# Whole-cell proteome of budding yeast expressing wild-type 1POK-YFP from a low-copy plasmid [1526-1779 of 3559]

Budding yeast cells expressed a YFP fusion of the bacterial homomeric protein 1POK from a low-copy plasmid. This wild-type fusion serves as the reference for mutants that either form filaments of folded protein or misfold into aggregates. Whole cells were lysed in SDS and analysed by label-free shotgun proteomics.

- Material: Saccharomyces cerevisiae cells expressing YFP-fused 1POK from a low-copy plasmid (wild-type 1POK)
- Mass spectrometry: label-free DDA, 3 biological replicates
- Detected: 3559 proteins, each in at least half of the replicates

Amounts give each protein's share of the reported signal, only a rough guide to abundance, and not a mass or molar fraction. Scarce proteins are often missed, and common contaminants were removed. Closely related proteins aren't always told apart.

- SPT15 TATA-box-binding protein [P13393]; 86 ppm
- COQ6 Ubiquinone biosynthesis monooxygenase COQ6, mitochondrial [P53318]; 86 ppm
- EFR3 Protein EFR3 [Q03653]; 86 ppm
- GNA1 Glucosamine 6-phosphate N-acetyltransferase [P43577]; 86 ppm
- PTC5 [Pyruvate dehydrogenase [acetyl-transferring]]-phosphatase 1, mitochondrial [Q12511]; 86 ppm
- YGL041W-A Uncharacterized protein YGL041W-A, mitochondrial [P0C5N3]; 86 ppm
- PPH22 Serine/threonine-protein phosphatase PP2A-2 catalytic subunit [P23595]; 85 ppm
- NNR2 ATP-dependent (S)-NAD(P)H-hydrate dehydratase [P36059]; 85 ppm
- SEG1 Eisosome protein SEG1 [Q04279]; 85 ppm
- MED4 Mediator of RNA polymerase II transcription subunit 4 [Q12343]; 85 ppm
- MOT1 TATA-binding protein-associated factor MOT1 [P32333]; 85 ppm
- EFM4 Protein-lysine N-methyltransferase EFM4 [P40516]; 85 ppm
- GLO2 Hydroxyacylglutathione hydrolase, cytoplasmic isozyme [Q05584]; 85 ppm
- KAP120 Importin beta-like protein KAP120 [Q02932]; 85 ppm
- MIC26 MICOS subunit MIC26 [P50087]; 85 ppm
- RSC3 Chromatin structure-remodeling complex protein RSC3 [Q06639]; 85 ppm
- ENT2 Epsin-2 [Q05785]; 85 ppm
- HSM3 DNA mismatch repair protein HSM3 [P38348]; 85 ppm
- MOT2 General negative regulator of transcription subunit 4 [P34909]; 84 ppm
- MPD1 Protein disulfide-isomerase MPD1 [Q12404]; 84 ppm
- SPC2 Signal peptidase complex subunit 2 [Q04969]; 84 ppm
- ABF1 ARS-binding factor 1 [P14164]; 84 ppm
- UBA4 Adenylyltransferase and sulfurtransferase UBA4 [P38820]; 84 ppm
- GAD1 Glutamate decarboxylase [Q04792]; 84 ppm
- VPS24 Vacuolar protein-sorting-associated protein 24 [P36095]; 84 ppm
- SLC1 1-acyl-sn-glycerol-3-phosphate acyltransferase [P33333]; 84 ppm
- TMA46 Translation machinery-associated protein 46 [Q12000]; 84 ppm
- CTR86 Ataxin-10 homolog [P25355]; 84 ppm
- COG4 Conserved oligomeric Golgi complex subunit 4 [Q06096]; 84 ppm
- NYV1 Vacuolar v-SNARE NYV1 [Q12255]; 84 ppm
- RPP1B Large ribosomal subunit protein P1B [P10622]; 84 ppm
- ACF2 Glucan endo-1,3-beta-D-glucosidase 2 [Q12168]; 84 ppm
- DUT1 Deoxyuridine 5'-triphosphate nucleotidohydrolase [P33317]; 84 ppm
- RSC58 Chromatin structure-remodeling complex protein RSC58 [Q07979]; 84 ppm
- UBR1 E3 ubiquitin-protein ligase UBR1 [P19812]; 84 ppm
- EHD3 Small ribosomal subunit protein mS47 [P28817]; 84 ppm
- TIM54 Mitochondrial import inner membrane translocase subunit TIM54 [P47045]; 83 ppm
- COG6 Conserved oligomeric Golgi complex subunit 6 [P53959]; 83 ppm
- MNS1 Endoplasmic reticulum mannosyl-oligosaccharide 1,2-alpha-mannosidase [P32906]; 83 ppm
- RNA14 mRNA 3'-end-processing protein RNA14 [P25298]; 83 ppm
- DID4 DOA4-independent degradation protein 4 [P36108]; 83 ppm
- RIB5 Riboflavin synthase [P38145]; 83 ppm
- ACP1 Acyl carrier protein, mitochondrial [P32463]; 83 ppm
- YHI9 Uncharacterized isomerase YHI9 [P38765]; 82 ppm
- FAB1 1-phosphatidylinositol 3-phosphate 5-kinase FAB1 [P34756]; 82 ppm
- PAR32 Protein PAR32 [Q12515]; 82 ppm
- REE1 Regulation of enolase protein 1 [P40893]; 82 ppm
- ACL4 Assembly chaperone of RPL4 [Q03771]; 82 ppm
- RPS9A Small ribosomal subunit protein uS4A [O13516]; 82 ppm
- MHP1 MAP-homologous protein 1 [P43638]; 82 ppm
- ROT2 Glucosidase 2 subunit alpha [P38138]; 82 ppm
- SIN4 Mediator of RNA polymerase II transcription subunit 16 [P32259]; 82 ppm
- SST2 Protein SST2 [P11972]; 82 ppm
- GCN3 Translation initiation factor eIF2B subunit alpha [P14741]; 82 ppm
- CAB4 Phosphopantetheine adenylyltransferase [P53332]; 82 ppm
- PAM16 Mitochondrial import inner membrane translocase subunit TIM16 [P42949]; 82 ppm
- NOP9 Nucleolar protein 9 [P47077]; 82 ppm
- RBA50 RNA polymerase II-associated protein RBA50 [Q04418]; 82 ppm
- KEL3 Kelch repeat-containing protein 3 [Q08979]; 81 ppm
- RQC1 Ribosome quality control complex subunit 1 [Q05468]; 81 ppm
- COX13 Cytochrome c oxidase subunit 13, mitochondrial [P32799]; 81 ppm
- TLG2 t-SNARE affecting a late Golgi compartment protein 2 [Q08144]; 81 ppm
- YIL002W-A Uncharacterized protein YIL002W-A [Q3E7Z5]; 81 ppm
- OPI3 Phosphatidyl-N-methylethanolamine N-methyltransferase [P05375]; 81 ppm
- TYW3 tRNA wybutosine-synthesizing protein 3 [P53177]; 81 ppm
- LSB3 LAS seventeen-binding protein 3 [P43603]; 81 ppm
- UTP7 U3 small nucleolar RNA-associated protein 7 [P40055]; 81 ppm
- MTR10 mRNA transport regulator MTR10 [Q99189]; 81 ppm
- RPC34 DNA-directed RNA polymerase III subunit RPC6 [P32910]; 81 ppm
- VPS35 Vacuolar protein sorting-associated protein 35 [P34110]; 81 ppm
- WTM2 Transcriptional modulator WTM2 [Q12206]; 81 ppm
- PWP2 Periodic tryptophan protein 2 [P25635]; 80 ppm
- DDP1 Diphosphoinositol polyphosphate phosphohydrolase DDP1 [Q99321]; 80 ppm
- SPE1 Ornithine decarboxylase [P08432]; 80 ppm
- YMR124W Uncharacterized protein YMR124W [P39523]; 80 ppm
- BUD21 U3 small nucleolar RNA-associated protein 16 [Q08492]; 80 ppm
- ALD2 Aldehyde dehydrogenase [NAD(P)+] 1 [P47771]; 80 ppm
- YRB2 Ran-specific GTPase-activating protein 2 [P40517]; 80 ppm
- SNF1 Carbon catabolite-derepressing protein kinase [P06782]; 80 ppm
- SRY1 L-threo-3-hydroxyaspartate ammonia-lyase [P36007]; 80 ppm
- SNQ2 Protein SNQ2 [P32568]; 80 ppm
- YRB30 Ran-specific GTPase-activating protein 30 [P53107]; 80 ppm
- GLO1 Glyoxalase I [P50107]; 80 ppm
- TSC10 3-ketodihydrosphingosine reductase TSC10 [P38342]; 80 ppm
- RBK1 Ribokinase [P25332]; 80 ppm
- VPS29 Vacuolar protein sorting-associated protein 29 [P38759]; 79 ppm
- YBL055C Deoxyribonuclease Tat-D [P34220]; 79 ppm
- RPL42A Large ribosomal subunit protein eL42A [P0CX27]; 79 ppm
- APL3 AP-2 complex subunit alpha [P38065]; 79 ppm
- SEC10 Exocyst complex component SEC10 [Q06245]; 79 ppm
- DCP1 mRNA-decapping enzyme subunit 1 [Q12517]; 79 ppm
- EMC4 ER membrane protein complex subunit 4 [P53073]; 79 ppm
- SUM1 Suppressor of mar1-1 protein [P46676]; 79 ppm
- EPS1 ER-retained PMA1-suppressing protein 1 [P40557]; 79 ppm
- COQ5 2-methoxy-6-polyprenyl-1,4-benzoquinol methylase, mitochondrial [P49017]; 79 ppm
- GON7 EKC/KEOPS complex subunit GON7 [P46984]; 79 ppm
- UBX5 UBX domain-containing protein 5 [Q06682]; 79 ppm
- CHO1 CDP-diacylglycerol--serine O-phosphatidyltransferase [P08456]; 78 ppm
- ATP11 Protein ATP11, mitochondrial [P32453]; 78 ppm
- REB1 DNA-binding protein REB1 [P21538]; 78 ppm
- TIM8 Mitochondrial import inner membrane translocase subunit TIM8 [P57744]; 78 ppm
- MFT1 THO complex subunit MFT1 [P33441]; 78 ppm
- MGR3 Mitochondrial inner membrane i-AAA protease supercomplex subunit MGR3 [Q04472]; 78 ppm
- BNA7 Kynurenine formamidase [Q04066]; 78 ppm
- TOS1 Probable circularly permuted 1,3-beta-glucanase TOS1 [P38288]; 78 ppm
- PKC1 Protein kinase C-like 1 [P24583]; 78 ppm
- YBR255C-A Uncharacterized protein YBR255C-A [Q3E776]; 78 ppm
- MRP1 Small ribosomal subunit protein mS43 [P10662]; 78 ppm
- SNC2 Synaptobrevin homolog 2 [P33328]; 78 ppm
- CAB1 Pantothenate kinase CAB1 [Q04430]; 78 ppm
- MRPL19 Large ribosomal subunit protein uL11m [P53875]; 78 ppm
- INH1 F(1)-ATPase inhibitor IF(1), mitochondrial [P01097]; 78 ppm
- UTR2 Congo red hypersensitive protein 2 [P32623]; 78 ppm
- SDS24 Protein SDS24 [P38314]; 78 ppm
- TRM732 tRNA (32-2'-O)-methyltransferase regulator TRM732 [Q03496]; 78 ppm
- TFS1 Carboxypeptidase Y inhibitor [P14306]; 77 ppm
- SPT8 SAGA complex subunit SPT8 [P38915]; 77 ppm
- GDB1 Glycogen debranching enzyme [Q06625]; 77 ppm
- VPS27 Vacuolar protein sorting-associated protein 27 [P40343]; 77 ppm
- SCP1 Transgelin [Q08873]; 77 ppm
- BUD27 Bud site selection protein 27 [P43573]; 77 ppm
- NUC1 Mitochondrial nuclease [P08466]; 77 ppm
- RPF2 Ribosome biogenesis protein RPF2 [P36160]; 77 ppm
- NUT1 Mediator of RNA polymerase II transcription subunit 5 [P53114]; 77 ppm
- MYO4 Myosin-4 [P32492]; 77 ppm
- DSE4 Glucan endo-1,3-beta-D-glucosidase 1 [P53753]; 77 ppm
- BIM1 Protein BIM1 [P40013]; 76 ppm
- SLH1 RQC trigger complex helicase SLH1 [P53327]; 76 ppm
- ISW2 ISWI chromatin-remodeling complex ATPase ISW2 [Q08773]; 76 ppm
- ENT1 Epsin-1 [Q12518]; 76 ppm
- ERP2 Protein ERP2 [P39704]; 76 ppm
- PTA1 Pre-tRNA-processing protein PTA1 [Q01329]; 76 ppm
- HIS2 Histidinol-phosphatase [P38635]; 76 ppm
- MRPL15 Large ribosomal subunit protein mL57 [P36523]; 76 ppm
- ERG8 Phosphomevalonate kinase [P24521]; 76 ppm
- FAR10 Factor arrest protein 10 [Q06001]; 76 ppm
- EFG1 rRNA-processing protein EFG1 [Q3E705]; 76 ppm
- SAP185 SIT4-associating protein SAP185 [P40856]; 76 ppm
- RRP6 Exosome complex exonuclease RRP6 [Q12149]; 75 ppm
- PRC1 Carboxypeptidase Y [P00729]; 75 ppm
- MRPL40 Large ribosomal subunit protein uL24m [P36534]; 75 ppm
- SLT2 Mitogen-activated protein kinase SLT2/MPK1 [Q00772]; 75 ppm
- SEC8 Exocyst complex component SEC8 [P32855]; 75 ppm
- IMP3 U3 small nucleolar ribonucleoprotein protein IMP3 [P32899]; 75 ppm
- RPC53 DNA-directed RNA polymerase III subunit RPC4 [P25441]; 75 ppm
- MNN1 Alpha-1,3-mannosyltransferase MNN1 [P39106]; 75 ppm
- CHZ1 Histone H2A.Z-specific chaperone CHZ1 [P40019]; 75 ppm
- SEC6 Exocyst complex component SEC6 [P32844]; 75 ppm
- IAH1 Isoamyl acetate-hydrolyzing esterase [P41734]; 75 ppm
- COQ9 Ubiquinone biosynthesis protein COQ9, mitochondrial [Q05779]; 74 ppm
- SOP4 Protein SOP4 [P39543]; 74 ppm
- YBR053C Uncharacterized protein YBR053C [P38235]; 74 ppm
- SHE2 SWI5-dependent HO expression protein 2 [P36068]; 74 ppm
- PIN4 RNA-binding protein PIN4 [P34217]; 74 ppm
- YPL245W Uncharacterized protein YPL245W [Q12179]; 74 ppm
- SEC2 Rab guanine nucleotide exchange factor SEC2 [P17065]; 74 ppm
- MRPL1 Large ribosomal subunit protein uL1m [Q04599]; 74 ppm
- STE20 Serine/threonine-protein kinase STE20 [Q03497]; 74 ppm
- GDH2 NAD-specific glutamate dehydrogenase [P33327]; 74 ppm
- POL3 DNA polymerase delta catalytic subunit [P15436]; 74 ppm
- UBX4 UBX domain-containing protein 4 [P54730]; 74 ppm
- INO80 Chromatin-remodeling ATPase INO80 [P53115]; 73 ppm
- APM3 AP-3 complex subunit mu [P38153]; 73 ppm
- OCH1 Initiation-specific alpha-1,6-mannosyltransferase [P31755]; 73 ppm
- SNL1 HSP70 co-chaperone SNL1 [P40548]; 73 ppm
- PYC1 Pyruvate carboxylase 1 [P11154]; 73 ppm
- REP1 Partitioning protein REP1 [P03871]; 73 ppm
- TRM112 Multifunctional methyltransferase subunit TRM112 [P53738]; 73 ppm
- NAM7 ATP-dependent helicase NAM7 [P30771]; 73 ppm
- YPT31 GTP-binding protein YPT31/YPT8 [P38555]; 73 ppm
- SEN1 Helicase SEN1 [Q00416]; 73 ppm
- AIM24 Altered inheritance of mitochondria protein 24, mitochondrial [P47127]; 73 ppm
- UBX7 UBX domain-containing protein 7 [P38349]; 73 ppm
- INM1 Inositol monophosphatase 1 [P38710]; 72 ppm
- UTP6 U3 small nucleolar RNA-associated protein 6 [Q02354]; 72 ppm
- FKS3 1,3-beta-glucan synthase component FKS3 [Q04952]; 72 ppm
- OPI10 Protein OPI10 [Q08202]; 72 ppm
- ITC1 Imitation switch two complex protein 1 [P53125]; 72 ppm
- UBC9 SUMO-conjugating enzyme UBC9 [P50623]; 72 ppm
- PUF3 mRNA-binding protein PUF3 [Q07807]; 72 ppm
- BUR6 Negative cofactor 2 complex subunit alpha [P40096]; 72 ppm
- IVY1 Protein IVY1 [Q04934]; 72 ppm
- GSY1 Glycogen [starch] synthase isoform 1 [P23337]; 72 ppm
- YGL082W Uncharacterized protein YGL082W [P53155]; 72 ppm
- YHR112C Uncharacterized trans-sulfuration enzyme YHR112C [P38716]; 72 ppm
- AIM36 Altered inheritance of mitochondria protein 36, mitochondrial [Q03798]; 72 ppm
- SUC2 Invertase 2 [P00724]; 72 ppm
- ENT5 Epsin-5 [Q03769]; 72 ppm
- ALD3 Aldehyde dehydrogenase [NAD(P)+] 2 [P54114]; 72 ppm
- LIP5 Lipoyl synthase, mitochondrial [P32875]; 72 ppm
- CAF16 CCR4-associated factor 16 [P43569]; 72 ppm
- CDC55 Protein phosphatase PP2A regulatory subunit B [Q00362]; 71 ppm
- MRPL4 Large ribosomal subunit protein uL29m [P36517]; 71 ppm
- YGR111W Uncharacterized protein YGR111W [P53265]; 71 ppm
- YGR017W Uncharacterized protein YGR017W [P53210]; 71 ppm
- AFG1 Protein AFG1 [P32317]; 71 ppm
- LSM7 LSM complex subunit LSM7 [P53905]; 71 ppm
- MRPL17 Large ribosomal subunit protein mL46 [P36528]; 71 ppm
- OTU2 OTU domain-containing protein 2 [P38747]; 71 ppm
- MRX12 MIOREX complex component 12 [P47084]; 71 ppm
- SIS2 Phosphopantothenoylcysteine decarboxylase subunit SIS2 [P36024]; 71 ppm
- CDC34 Ubiquitin-conjugating enzyme E2-34 kDa [P14682]; 71 ppm
- GRX5 Monothiol glutaredoxin-5, mitochondrial [Q02784]; 70 ppm
- DAP2 Dipeptidyl aminopeptidase B [P18962]; 70 ppm
- KTR6 Mannosyltransferase KTR6 [P54070]; 70 ppm
- UBP12 Ubiquitin carboxyl-terminal hydrolase 12 [P39538]; 70 ppm
- YCK2 Casein kinase I homolog 2 [P23292]; 70 ppm
- LTP1 Low molecular weight phosphotyrosine protein phosphatase [P40347]; 70 ppm
- ADD66 Proteasome assembly chaperone 2 [P36040]; 70 ppm
- PAM1 Protein PAM1 [P37304]; 70 ppm
- UTP23 rRNA-processing protein UTP23 [Q12339]; 70 ppm
- OLE1 Acyl-CoA desaturase 1 [P21147]; 70 ppm
- ARG8 Acetylornithine aminotransferase, mitochondrial [P18544]; 70 ppm
- GAS5 1,3-beta-glucanosyltransferase GAS5 [Q08193]; 70 ppm
- DET1 Broad-range acid phosphatase DET1 [Q99288]; 70 ppm
- YAP1 AP-1-like transcription factor YAP1 [P19880]; 70 ppm
- TFB3 RNA polymerase II transcription factor B subunit 3 [Q03290]; 70 ppm
- GRX7 Monothiol glutaredoxin-7 [P38068]; 70 ppm
- VTA1 Vacuolar protein sorting-associated protein VTA1 [Q06263]; 69 ppm
- PHO91 Low-affinity phosphate transporter PHO91 [P27514]; 69 ppm
- ECM31 3-methyl-2-oxobutanoate hydroxymethyltransferase [P38122]; 69 ppm
- REH1 Cytoplasmic 60S subunit biogenesis factor REH1 [Q06709]; 69 ppm
- MRPL20 Large ribosomal subunit protein mL58 [P22354]; 69 ppm
- MRPL7 Large ribosomal subunit protein uL5m [P36519]; 69 ppm
- RAD51 DNA repair protein RAD51 [P25454]; 69 ppm
- RFA2 Replication factor A protein 2 [P26754]; 69 ppm
- DFR1 Dihydrofolate reductase [P07807]; 69 ppm
- RPL14B Large ribosomal subunit protein eL14B [P38754]; 69 ppm
- HMG1 3-hydroxy-3-methylglutaryl-coenzyme A reductase 1 [P12683]; 68 ppm
- BPL1 Biotin--protein ligase [P48445]; 68 ppm
- CTT1 Catalase T [P06115]; 68 ppm
- VPS5 Vacuolar protein sorting-associated protein 5 [Q92331]; 68 ppm
- RRP4 Exosome complex component RRP4 [P38792]; 68 ppm
- ADI1 Acireductone dioxygenase [Q03677]; 68 ppm
- APS3 AP-3 complex subunit sigma [P47064]; 68 ppm
- MSP1 Outer mitochondrial transmembrane helix translocase [P28737]; 68 ppm
- RSC2 Chromatin structure-remodeling complex subunit RSC2 [Q06488]; 68 ppm
- JIP5 WD repeat-containing protein JIP5 [Q06214]; 68 ppm
- AGE2 ADP-ribosylation factor GTPase-activating protein effector protein 2 [P40529]; 68 ppm
- UTP5 U3 small nucleolar RNA-associated protein 5 [Q04177]; 68 ppm
- URE2 Transcriptional regulator URE2 [P23202]; 68 ppm
- FPR4 FK506-binding protein 4 [Q06205]; 68 ppm
- OCA1 Putative tyrosine-protein phosphatase OCA1 [P50946]; 68 ppm
- TAF9 SAGA complex/transcription factor TFIID complex subunit TAF9 [Q05027]; 68 ppm
- PAC10 Prefoldin subunit 3 [P48363]; 68 ppm
- CBP6 Cytochrome B pre-mRNA-processing protein 6 [P07253]; 68 ppm
- MRPL13 Large ribosomal subunit protein mL50 [Q02204]; 68 ppm
- PRI1 DNA primase small subunit [P10363]; 68 ppm
- PRP8 Pre-mRNA-splicing factor 8 [P33334]; 68 ppm
- PPH21 Serine/threonine-protein phosphatase PP2A-1 catalytic subunit [P23594]; 67 ppm
- YGL159W Uncharacterized protein YGL159W [P53110]; 67 ppm
- RSA4 Ribosome assembly protein 4 [P25382]; 67 ppm
- PTC4 Protein phosphatase 2C homolog 4 [P38089]; 67 ppm
- YLR413W Cell membrane protein YLR413W [Q06689]; 67 ppm